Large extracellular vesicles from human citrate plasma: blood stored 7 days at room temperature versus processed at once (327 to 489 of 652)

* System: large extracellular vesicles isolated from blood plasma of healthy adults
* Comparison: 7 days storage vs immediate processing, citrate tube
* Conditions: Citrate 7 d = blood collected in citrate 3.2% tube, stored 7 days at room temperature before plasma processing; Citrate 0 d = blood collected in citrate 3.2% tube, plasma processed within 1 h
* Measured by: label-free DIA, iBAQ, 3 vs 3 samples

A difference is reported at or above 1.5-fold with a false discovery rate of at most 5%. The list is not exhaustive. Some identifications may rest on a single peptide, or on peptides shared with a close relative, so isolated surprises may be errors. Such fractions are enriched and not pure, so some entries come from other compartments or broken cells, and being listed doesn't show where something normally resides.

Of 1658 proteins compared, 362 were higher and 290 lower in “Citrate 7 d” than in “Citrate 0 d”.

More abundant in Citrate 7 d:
* HBB Hemoglobin subunit beta — 11×, 3/3 agree
* AZU1 Azurocidin — 11×, 3/3 agree
* RPL7 Large ribosomal subunit protein uL30 — 11×, 3/3 agree
* RPS14 Small ribosomal subunit protein uS11 — 11×, 2/2 agree
* TKT Transketolase — 11×, 3/3 agree
* NIBAN1 Protein Niban 1 — 10×, 3/3 agree
* IMPDH2 Inosine-5'-monophosphate dehydrogenase 2 — 10×, 3/3 agree
* LRRC57 Leucine-rich repeat-containing protein 57 — 10×, 3/3 agree
* SLC29A1 Equilibrative nucleoside transporter 1 — 10×, 3/3 agree
* CNP 2',3'-cyclic-nucleotide 3'-phosphodiesterase — 10×, 3/3 agree
* PRKAR2A cAMP-dependent protein kinase type II-alpha regulatory subunit — 10×, 2/2 agree
* GCLM Glutamate--cysteine ligase regulatory subunit — 9.9×, 3/3 agree
* PLCB2 1-phosphatidylinositol 4,5-bisphosphate phosphodiesterase beta-2 — 9.5×, 2/2 agree
* C5AR1 C5a anaphylatoxin chemotactic receptor 1 — 9.4×, 3/3 agree
* LCP1 Plastin-2 — 9.4×, 3/3 agree
* SDCBP Syntenin-1 — 9.4×, 3/3 agree
* CD48 CD48 antigen — 9.2×, 3/3 agree
* RAN GTP-binding nuclear protein Ran — 9.2×, 3/3 agree
* PGM2 Phosphopentomutase — 8.9×, 3/3 agree
* ITGAL Integrin alpha-L — 8.9×, 3/3 agree
* COPS2 COP9 signalosome complex subunit 2 — 8.9×, 2/2 agree
* EHBP1L1 EH domain-binding protein 1-like protein 1 — 8.8×, 3/3 agree
* CAMP Cathelicidin antimicrobial peptide — 8.5×, 3/3 agree
* CYRIB CYFIP-related Rac1 interactor B — 8.5×, 3/3 agree
* PSME2 Proteasome activator complex subunit 2 — 8.3×, 3/3 agree
* PIK3R1 Phosphatidylinositol 3-kinase regulatory subunit alpha — 8.3×, 3/3 agree
* ANXA6 Annexin A6 — 8.3×, 3/3 agree
* CHMP4B Charged multivesicular body protein 4b — 8.1×, 3/3 agree
* AHNAK Neuroblast differentiation-associated protein AHNAK — 8.1×, 3/3 agree
* RAD23B UV excision repair protein RAD23 homolog B — 8.1×, 3/3 agree
* IQGAP1 Ras GTPase-activating-like protein IQGAP1 — 8×, 3/3 agree
* EPB42 Protein 4.2 — 8×, 3/3 agree
* LST1 Leukocyte-specific transcript 1 protein — 7.8×, 2/2 agree
* MVP Major vault protein — 7.8×, 3/3 agree
* EEF2 Elongation factor 2 — 7.7×, 3/3 agree
* ANK3 Ankyrin-3 — 7.5×, 3/3 agree
* RPL10A Large ribosomal subunit protein uL1 — 7.5×, 3/3 agree
* ARF5 ADP-ribosylation factor 5 — 7.4×, 3/3 agree
* STOM Stomatin — 7.2×, 3/3 agree
* FCN1 Ficolin-1 — 7.1×, 2/2 agree
* ITGB2 Integrin beta-2 — 7×, 3/3 agree
* VCP Transitional endoplasmic reticulum ATPase — 6.9×, 3/3 agree
* PTPRC Receptor-type tyrosine-protein phosphatase C — 6.8×, 3/3 agree
* RHOG Rho-related GTP-binding protein RhoG — 6.8×, 3/3 agree
* RPL7A Large ribosomal subunit protein eL8 — 6.8×, 3/3 agree
* PURA Transcriptional activator protein Pur-alpha — 6.8×, 3/3 agree
* MTHFD1 C-1-tetrahydrofolate synthase, cytoplasmic — 6.7×, 3/3 agree
* RARS1 Arginine--tRNA ligase, cytoplasmic — 6.7×, 3/3 agree
* IPO5 Importin-5 — 6.7×, 2/2 agree
* VAT1 Synaptic vesicle membrane protein VAT-1 homolog — 6.6×, 3/3 agree
* CD3E T-cell surface glycoprotein CD3 epsilon chain — 6.6×, 3/3 agree
* RPS13 Small ribosomal subunit protein uS15 — 6.5×, 3/3 agree
* OSTF1 Osteoclast-stimulating factor 1 — 6.4×, 2/2 agree
* MPO Myeloperoxidase — 6.3×, 3/3 agree
* PRDX2 Peroxiredoxin-2 — 6.3×, 3/3 agree

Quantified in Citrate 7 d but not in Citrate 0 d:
* CHIC2 Cysteine-rich hydrophobic domain-containing protein 2 — 3/3 replicates
* ACYP1 Acylphosphatase-1 — 3/3 replicates
* ERLIN2 Erlin-2 — 3/3 replicates
* RBMX RNA-binding motif protein, X chromosome — 3/3 replicates
* CAPN5 Calpain-5 — 3/3 replicates
* PABPN1 Polyadenylate-binding protein 2 — 3/3 replicates
* FUBP1 Far upstream element-binding protein 1 — 3/3 replicates
* HGS Hepatocyte growth factor-regulated tyrosine kinase substrate — 3/3 replicates
* DLG1 Disks large homolog 1 — 3/3 replicates
* FNBP1 Formin-binding protein 1 — 3/3 replicates
* LILRB3 Leukocyte immunoglobulin-like receptor subfamily B member 3 — 3/3 replicates
* RCSD1 CapZ-interacting protein — 3/3 replicates
* UBAC1 Ubiquitin-associated domain-containing protein 1 — 3/3 replicates
* NADSYN1 Glutamine-dependent NAD(+) synthetase — 3/3 replicates
* FIS1 Mitochondrial fission 1 protein — 3/3 replicates
* INPP5D Phosphatidylinositol 3,4,5-trisphosphate 5-phosphatase 1 — 3/3 replicates
* PAXX Protein PAXX — 3/3 replicates
* EVL Ena/VASP-like protein — 3/3 replicates
* LILRA6 Leukocyte immunoglobulin-like receptor subfamily A member 6 — 3/3 replicates
* EIF3K Eukaryotic translation initiation factor 3 subunit K — 3/3 replicates
* NMI N-myc-interactor — 3/3 replicates
* ALPL Alkaline phosphatase, tissue-nonspecific isozyme — 3/3 replicates
* APBB1IP Amyloid beta A4 precursor protein-binding family B member 1-interacting protein — 3/3 replicates
* TKFC Triokinase/FMN cyclase — 3/3 replicates
* ACAP1 Arf-GAP with coiled-coil, ANK repeat and PH domain-containing protein 1 — 3/3 replicates
* BPNT1 3'(2'),5'-bisphosphate nucleotidase 1 — 3/3 replicates
* PYCR3 Pyrroline-5-carboxylate reductase 3 — 3/3 replicates
* CD4 T-cell surface glycoprotein CD4 — 3/3 replicates
* ADGRE2 Adhesion G protein-coupled receptor E2 — 3/3 replicates
* NIF3L1 NIF3-like protein 1 — 3/3 replicates
* PPME1 Protein phosphatase methylesterase 1 — 3/3 replicates
* SERBP1 SERPINE1 mRNA-binding protein 1 — 3/3 replicates
* PLXNC1 Plexin-C1 — 3/3 replicates
* VPS28 Vacuolar protein sorting-associated protein 28 homolog — 3/3 replicates
* SNX5 Sorting nexin-5 — 3/3 replicates
* HRAS GTPase HRas — 3/3 replicates
* HNRNPU Heterogeneous nuclear ribonucleoprotein U — 3/3 replicates
* SFPQ Splicing factor, proline- and glutamine-rich — 3/3 replicates
* SAMHD1 Deoxynucleoside triphosphate triphosphohydrolase SAMHD1 — 3/3 replicates
* GCHFR GTP cyclohydrolase 1 feedback regulatory protein — 3/3 replicates
* TRIM25 E3 ubiquitin/ISG15 ligase TRIM25 — 3/3 replicates
* CXCR2 C-X-C chemokine receptor type 2 — 3/3 replicates
* ANKFY1 Rabankyrin-5 — 3/3 replicates
* BPIFA2 BPI fold-containing family A member 2 — 3/3 replicates
* RIPOR2 Rho family-interacting cell polarization regulator 2 — 3/3 replicates
* CAMK2G Calcium/calmodulin-dependent protein kinase type II subunit gamma — 3/3 replicates
* NF2 Merlin — 3/3 replicates
* SRM Spermidine synthase — 3/3 replicates
* DOCK2 Dedicator of cytokinesis protein 2 — 3/3 replicates
* EIF3M Eukaryotic translation initiation factor 3 subunit M — 3/3 replicates
* FLNB Filamin-B — 3/3 replicates
* IL17RA Interleukin-17 receptor A — 3/3 replicates
* TNPO1 Transportin-1 — 3/3 replicates
* RASAL3 RAS protein activator like-3 — 3/3 replicates

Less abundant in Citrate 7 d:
* IGHG1 Immunoglobulin heavy constant gamma 1 — 8.8×, 3/3 agree
* ME2 NAD-dependent malic enzyme, mitochondrial — 8.5×, 3/3 agree
* A1BG Alpha-1B-glycoprotein — 8.3×, 3/3 agree
* SAA4 Serum amyloid A-4 protein — 8.3×, 3/3 agree
* IGHG3 Immunoglobulin heavy constant gamma 3 — 8.1×, 3/3 agree
* CANX Calnexin — 8.1×, 3/3 agree
* IGHV4-34 Immunoglobulin heavy variable 4-34 — 8×, 2/2 agree
* SERPINA3 Alpha-1-antichymotrypsin — 8×, 3/3 agree
* APOB Apolipoprotein B-100 — 8×, 3/3 agree
* FBLN1 Fibulin-1 — 7.9×, 2/2 agree
* SLC4A2 Anion exchange protein 2 — 7.8×, 3/3 agree
* SEC11A Signal peptidase complex catalytic subunit SEC11A — 7.7×, 3/3 agree
* ACTB Actin, cytoplasmic 1 — 7.7×, 3/3 agree
* C7 Complement component C7 — 7.6×, 3/3 agree
* SLC25A3 Solute carrier family 25 member 3 — 7.6×, 3/3 agree
* FGA Fibrinogen alpha chain — 7.5×, 3/3 agree
* IGHV3-64D Immunoglobulin heavy variable 3-64D — 7.5×, 2/2 agree
* SOD2 Superoxide dismutase [Mn], mitochondrial — 7.4×, 3/3 agree
* GC Vitamin D-binding protein — 7.4×, 3/3 agree
* CORO1C Coronin-1C — 7.3×, 3/3 agree
* AK3 GTP:AMP phosphotransferase AK3, mitochondrial — 7.3×, 2/2 agree
* GP1BA Platelet glycoprotein Ib alpha chain — 7.2×, 3/3 agree
* SERPINC1 Antithrombin-III — 7.2×, 3/3 agree
* TAOK1 Serine/threonine-protein kinase TAO1 — 7×, 3/3 agree
* FGB Fibrinogen beta chain — 6.9×, 3/3 agree
* IGLV3-9 Immunoglobulin lambda variable 3-9 — 6.8×, 2/2 agree
* CYCS Cytochrome c — 6.8×, 3/3 agree
* ABI1 Abl interactor 1 — 6.7×, 3/3 agree
* IGHV3OR16-9 Immunoglobulin heavy variable 3/OR16-9 (non-functional) — 6.7×, 2/2 agree
* THBS1 Thrombospondin-1 — 6.6×, 3/3 agree
* TGFB1 Transforming growth factor beta-1 proprotein — 6.6×, 3/3 agree
* IGLC2 Immunoglobulin lambda constant 2 — 6.4×, 3/3 agree
* IGHA1 Immunoglobulin heavy constant alpha 1 — 6.4×, 3/3 agree
* F5 Coagulation factor V — 6.3×, 3/3 agree
* A2M Alpha-2-macroglobulin — 6.3×, 3/3 agree
* IGHV1-2 Immunoglobulin heavy variable 1-2 — 6.3×, 3/3 agree
* AMBP Protein AMBP — 6.1×, 3/3 agree
* TMOD3 Tropomodulin-3 — 6×, 3/3 agree
* F11 Coagulation factor XI — 6×, 3/3 agree
* IGLV4-69 Immunoglobulin lambda variable 4-69 — 5.9×, 3/3 agree
* MYL6 Myosin light polypeptide 6 — 5.9×, 3/3 agree
* HP Haptoglobin — 5.9×, 3/3 agree
* SERPING1 Plasma protease C1 inhibitor — 5.8×, 3/3 agree
* TUBB1 Tubulin beta-1 chain — 5.8×, 3/3 agree
* PLG Plasminogen — 5.7×, 3/3 agree
* TPM4 Tropomyosin alpha-4 chain — 5.7×, 3/3 agree
* SSBP1 Single-stranded DNA-binding protein, mitochondrial — 5.7×, 3/3 agree
* TJP2 Tight junction protein 2 — 5.6×, 3/3 agree
* SCCPDH Saccharopine dehydrogenase-like oxidoreductase — 5.6×, 3/3 agree
* FGG Fibrinogen gamma chain — 5.6×, 3/3 agree
* ITIH2 Inter-alpha-trypsin inhibitor heavy chain H2 — 5.6×, 3/3 agree
* NCKAP1 Nck-associated protein 1 — 5.6×, 3/3 agree
* RASA3 Ras GTPase-activating protein 3 — 5.4×, 3/3 agree
* RAB6B Ras-related protein Rab-6B — 5.4×, 3/3 agree